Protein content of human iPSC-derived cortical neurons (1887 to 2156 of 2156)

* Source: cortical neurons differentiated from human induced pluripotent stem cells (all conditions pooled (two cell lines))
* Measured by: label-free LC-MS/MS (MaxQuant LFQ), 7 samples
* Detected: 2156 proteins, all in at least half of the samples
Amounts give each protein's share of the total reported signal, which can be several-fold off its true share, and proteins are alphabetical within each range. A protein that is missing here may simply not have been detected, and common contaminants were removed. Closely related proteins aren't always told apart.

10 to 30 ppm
Gene	Protein
AAAS	Aladin
ABCF1	ATP-binding cassette sub-family F member 1
ACBD3	Golgi resident protein GCP60
ARFGEF1/ARFGEF2	Brefeldin A-inhibited guanine nucleotide-exchange protein 1
ASMTL	Probable bifunctional dTTP/UTP pyrophosphatase/methyltransferase protein
ATP6AP1	V-type proton ATPase subunit S1
BAG2	BAG family molecular chaperone regulator 2
CAP2	Adenylyl cyclase-associated protein 2
CAVIN1	Caveolae-associated protein 1
CD200	OX-2 membrane glycoprotein
CLCN6	H(+)/Cl(-) exchange transporter 6
CLINT1	Clathrin interactor 1
CNOT9	CCR4-NOT transcription complex subunit 9
CORO2B	Coronin-2B
CRACD	Capping protein-inhibiting regulator of actin dynamics
DCTPP1	dCTP pyrophosphatase 1
DIS3	Exosome complex exonuclease RRP44
FAF1	FAS-associated factor 1
FBXO2	F-box only protein 2
FKBP10	Peptidyl-prolyl cis-trans isomerase FKBP10
GFAP	Glial fibrillary acidic protein
GOLGA2	Golgin subfamily A member 2
GRK2	Beta-adrenergic receptor kinase 1
GRPEL1	GrpE protein homolog 1, mitochondrial
HSPE1-MOB4	10 kDa heat shock protein, mitochondrial
LUC7L	Putative RNA-binding protein Luc7-like 1
MAP2K2	Dual specificity mitogen-activated protein kinase kinase 2
MBLAC2	Acyl-coenzyme A thioesterase MBLAC2
MCM5	DNA replication licensing factor MCM5
MRPL47	Large ribosomal subunit protein uL29m
MRPS7	Small ribosomal subunit protein uS7m
MTHFD1L	Monofunctional C1-tetrahydrofolate synthase, mitochondrial
NBAS	NBAS subunit of NRZ tethering complex
NDE1	Nuclear distribution protein nudE homolog 1
NIFK	MKI67 FHA domain-interacting nucleolar phosphoprotein
NPC2	NPC intracellular cholesterol transporter 2
NUBP2	Cytosolic Fe-S cluster assembly factor NUBP2
NUFIP2	FMR1-interacting protein NUFIP2
NUP35	Nucleoporin NUP35
PPAT	Amidophosphoribosyltransferase
PRPF3	U4/U6 small nuclear ribonucleoprotein Prp3
RAB3B	Ras-related protein Rab-3B
RAB5B	Ras-related protein Rab-5B
RBM42	RNA-binding protein 42
RSU1	Ras suppressor protein 1
SCRIB	Protein scribble homolog
SGSH	N-sulphoglucosamine sulphohydrolase
SIRT2	NAD-dependent protein deacetylase sirtuin-2
SLC2A1	Solute carrier family 2, facilitated glucose transporter member 1
SLC7A5	Large neutral amino acids transporter small subunit 1
SMAP	Small acidic protein
SYAP1	Synapse-associated protein 1
UAP1	UDP-N-acetylhexosamine pyrophosphorylase
UFC1	Ubiquitin-fold modifier-conjugating enzyme 1
VAC14	Protein VAC14 homolog
WDR44	WD repeat-containing protein 44

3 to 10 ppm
Gene	Protein name
ACOT8	Acyl-coenzyme A thioesterase 8
ADD3	Gamma-adducin
AHNAK2	Protein AHNAK2
AK4	Adenylate kinase 4, mitochondrial
ANXA3	Annexin A3
AP3B1	AP-3 complex subunit beta-1
AQR	RNA helicase aquarius
ARHGEF2	Rho guanine nucleotide exchange factor 2
ARID1A	AT-rich interactive domain-containing protein 1A
ARMT1	Damage-control phosphatase ARMT1
ARVCF	Splicing regulator ARVCF
ATL2	Atlastin-2
ATRX	Transcriptional regulator ATRX
BAG3	BAG family molecular chaperone regulator 3
BCAT2	Branched-chain-amino-acid aminotransferase, mitochondrial
BCCIP	BRCA2 and CDKN1A-interacting protein
BCR	Breakpoint cluster region protein
BID	BH3-interacting domain death agonist
BOP1	Ribosome biogenesis protein BOP1
CA2	Carbonic anhydrase 2
CAB39	Calcium-binding protein 39
CAD	Multifunctional protein CAD
CD2BP2	CD2 antigen cytoplasmic tail-binding protein 2
CDC73	Parafibromin
CDK5	Cyclin-dependent kinase 5
CEBPZ	CCAAT/enhancer-binding protein zeta
CNOT1	CCR4-NOT transcription complex subunit 1
CNPY3	Protein canopy homolog 3
COL14A1	Collagen alpha-1(XIV) chain
COL1A1	Collagen alpha-1(I) chain
COPS7A	COP9 signalosome complex subunit 7a
CPOX	Oxygen-dependent coproporphyrinogen-III oxidase, mitochondrial
CRABP2	Cellular retinoic acid-binding protein 2
CRTAC1	Cartilage acidic protein 1
CRTAP	Cartilage-associated protein
CRYZ	Quinone oxidoreductase
CSK	Tyrosine-protein kinase CSK
CSNK1A1/CSNK1A1L	Casein kinase I isoform alpha
CSTF3	Cleavage stimulation factor subunit 3
CTSA	Lysosomal protective protein
CUL1	Cullin-1
CUL2	Cullin-2
CUL3	Cullin-3
DDX47	Probable ATP-dependent RNA helicase DDX47
DDX50	ATP-dependent RNA helicase DDX50
DNAJC3	DnaJ homolog subfamily C member 3
DPCD	Protein DPCD
DRG1	Developmentally-regulated GTP-binding protein 1
DST	Dystonin
EMC2	ER membrane protein complex subunit 2
EMG1	Ribosomal RNA small subunit methyltransferase NEP1
EPB41L5/EPB41L4B	Band 4.1-like protein 5
EXOC2	Exocyst complex component 2
EXOSC10	Exosome complex component 10
EXOSC2	Exosome complex component RRP4
EXOSC4	Exosome complex component RRP41
FAF2	FAS-associated factor 2
FARP1	FERM, ARHGEF and pleckstrin domain-containing protein 1
FGF2	Fibroblast growth factor 2
GID8	Glucose-induced degradation protein 8 homolog
GLMN	Glomulin
GLYR1	Cytokine-like nuclear factor N-PAC
GNG12	Guanine nucleotide-binding protein G(I)/G(S)/G(O) subunit gamma-12
GNL3	Guanine nucleotide-binding protein-like 3
GOLGB1	Golgin subfamily B member 1
GSDME	Gasdermin-E
GTF3C1	General transcription factor 3C polypeptide 1
HEATR1	HEAT repeat-containing protein 1
HIBADH	3-hydroxyisobutyrate dehydrogenase, mitochondrial
HLA-A	HLA class I histocompatibility antigen, A alpha chain
HSPA14	Heat shock 70 kDa protein 14
IGSF3	Immunoglobulin superfamily member 3
IMP3	U3 small nucleolar ribonucleoprotein protein IMP3
IPO4	Importin-4
ITGAV	Integrin alpha-V
ITGB4	Integrin beta-4
ITPK1	Inositol-tetrakisphosphate 1-kinase
ITPR3	Inositol 1,4,5-trisphosphate-gated calcium channel ITPR3
KRT19	Keratin, type I cytoskeletal 19
KYAT3	Kynurenine--oxoglutarate transaminase 3
LGALS1	Galectin-1
LIG3	DNA ligase 3
LIMA1	LIM domain and actin-binding protein 1
LMF2	Lipase maturation factor 2
LPGAT1	Acyl-CoA:lysophosphatidylglycerol acyltransferase 1
LSM6	U6 snRNA-associated Sm-like protein LSm6
MADD	MAP kinase-activating death domain protein
MAP2K4	Dual specificity mitogen-activated protein kinase kinase 4
MCCC2	Methylcrotonoyl-CoA carboxylase beta chain, mitochondrial
MFAP1	Microfibrillar-associated protein 1
MIX23	Protein MIX23
MMUT	Methylmalonyl-CoA mutase, mitochondrial
MPPED2/MPPED1	Metallophosphoesterase MPPED2
MRPL38	Large ribosomal subunit protein mL38
MRPL45	Large ribosomal subunit protein mL45
MRPS2	Small ribosomal subunit protein uS2m
MRPS9	Small ribosomal subunit protein uS9m
MRTO4	mRNA turnover protein 4 homolog
MVK	Mevalonate kinase
MYL9	Myosin regulatory light polypeptide 9
NDUFA2	NADH dehydrogenase [ubiquinone] 1 alpha subcomplex subunit 2
NDUFB5	NADH dehydrogenase [ubiquinone] 1 beta subcomplex subunit 5, mitochondrial
NHERF1	Na(+)/H(+) exchange regulatory cofactor NHE-RF1
NOL6	Nucleolar protein 6
NOSIP	Nitric oxide synthase-interacting protein
NPLOC4	Nuclear protein localization protein 4 homolog
NTMT1	N-terminal Xaa-Pro-Lys N-methyltransferase 1
NUP188	Nucleoporin NUP188
NUP50	Nuclear pore complex protein Nup50
P3H1	Prolyl 3-hydroxylase 1
P4HA2	Prolyl 4-hydroxylase subunit alpha-2
PC	Pyruvate carboxylase, mitochondrial
PCCB	Propionyl-CoA carboxylase beta chain, mitochondrial
PDCL3	Phosducin-like protein 3
PGM1	Phosphoglucomutase-1
PGP	Glycerol-3-phosphate phosphatase
PLCG1	1-phosphatidylinositol 4,5-bisphosphate phosphodiesterase gamma-1
PLIN3	Perilipin-3
POFUT1	GDP-fucose protein O-fucosyltransferase 1
POLR1C	DNA-directed RNA polymerases I and III subunit RPAC1
PPP1R14C	Protein phosphatase 1 regulatory subunit 14C
PRKCI	Protein kinase C iota type
PRPF31	U4/U6 small nuclear ribonucleoprotein Prp31
PRRC2A	Protein PRRC2A
PRRC2C	Protein PRRC2C
PSME3IP1	PSME3-interacting protein
PSPH	Phosphoserine phosphatase
PTK7	Inactive tyrosine-protein kinase 7
PTN	Pleiotrophin
PTRH2	Peptidyl-tRNA hydrolase 2, mitochondrial
PTTG1IP	Pituitary tumor-transforming gene 1 protein-interacting protein
PYCR1	Pyrroline-5-carboxylate reductase 1, mitochondrial
RAB3GAP2	Rab3 GTPase-activating protein non-catalytic subunit
RAB5A	Ras-related protein Rab-5A
RAB8A	Ras-related protein Rab-8A
RABL6	Rab-like protein 6
RANBP3	Ran-binding protein 3
RANBP6	Ran-binding protein 6
RECQL	ATP-dependent DNA helicase Q1
REEP2	Receptor expression-enhancing protein 2
RELN	Reelin
REPS1	RalBP1-associated Eps domain-containing protein 1
RFC4	Replication factor C subunit 4
RNPEP	Aminopeptidase B
RPL7L1	Ribosomal protein uL30-like
RRAS2	Ras-related protein R-Ras2
RRP12	RRP12-like protein
RRS1	Ribosome biogenesis regulatory protein homolog
S100A11	Protein S100-A11
SAMHD1	Deoxynucleoside triphosphate triphosphohydrolase SAMHD1
SCAI	Protein SCAI
SCD	Stearoyl-CoA desaturase
SDSL	Serine dehydratase-like
SEC11A	Signal peptidase complex catalytic subunit SEC11A
SEC23B	Protein transport protein Sec23B
SEC24B	Protein transport protein Sec24B
SEMA3C	Semaphorin-3C
SH3PXD2B	SH3 and PX domain-containing protein 2B
SLC35A4	SLC35A4 upstream open reading frame protein
SLIT2	Slit homolog 2 protein
SLTM	SAFB-like transcription modulator
SNW1	SNW domain-containing protein 1
SNX30	Sorting nexin-30
SORT1	Sortilin
SRPK2	SRSF protein kinase 2
SRPRB	Signal recognition particle receptor subunit beta
SUN1	SUN domain-containing protein 1
SUPT6H	Transcription elongation factor SPT6
SYMPK	Symplekin
TCAF1	TRPM8 channel-associated factor 1
THOC3	THO complex subunit 3
THUMPD1	THUMP domain-containing protein 1
TIMM50	Mitochondrial import inner membrane translocase subunit TIM50
TJP1	Tight junction protein 1
TOMM34	Mitochondrial import receptor subunit TOM34
TPD52	Tumor protein D52
TRMT10C	tRNA methyltransferase 10 homolog C
TRMT6	tRNA (adenine(58)-N(1))-methyltransferase non-catalytic subunit TRM6
TSNAX	Translin-associated protein X
TUBG2/TUBG1	Tubulin gamma-2 chain
UBE2O	(E3-independent) E2 ubiquitin-conjugating enzyme
UCHL5	Ubiquitin carboxyl-terminal hydrolase isozyme L5
UNC119B	Protein unc-119 homolog B
UNC45A	Protein unc-45 homolog A
UPP1	Uridine phosphorylase 1
USP47	Ubiquitin carboxyl-terminal hydrolase 47
VASP	Vasodilator-stimulated phosphoprotein
VPS45	Vacuolar protein sorting-associated protein 45
VRK1	Serine/threonine-protein kinase VRK1
WASF2	Actin-binding protein WASF2
YTHDF2	YTH domain-containing family protein 2
YTHDF3/YTHDF1	YTH domain-containing family protein 3
ZPR1	Zinc finger protein ZPR1

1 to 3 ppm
Gene	Protein name
ABCF2	ATP-binding cassette sub-family F member 2
ABHD11	sn-1-specific diacylglycerol lipase ABHD11
AGL	Glycogen debranching enzyme
AHNAK	Neuroblast differentiation-associated protein AHNAK
CD44	CD44 antigen
FLAD1	FAD synthase
GMPPA	Mannose-1-phosphate guanylyltransferase regulatory subunit alpha
LGALS3	Galectin-3
MAPK3	Mitogen-activated protein kinase 3
MDN1	Midasin
MFSD10	Major facilitator superfamily domain-containing protein 10
MORF4L1	Mortality factor 4-like protein 1
MRC2	C-type mannose receptor 2
MVP	Major vault protein
OGT	UDP-N-acetylglucosamine--peptide N-acetylglucosaminyltransferase 110 kDa subunit
POFUT2	GDP-fucose protein O-fucosyltransferase 2
PPOX	Protoporphyrinogen oxidase
SQSTM1	Sequestosome-1

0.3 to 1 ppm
Symbol	Description
NHERF2	Na(+)/H(+) exchange regulatory cofactor NHE-RF2
SLC4A7	Sodium bicarbonate cotransporter 3
TPD52L1	Tumor protein D53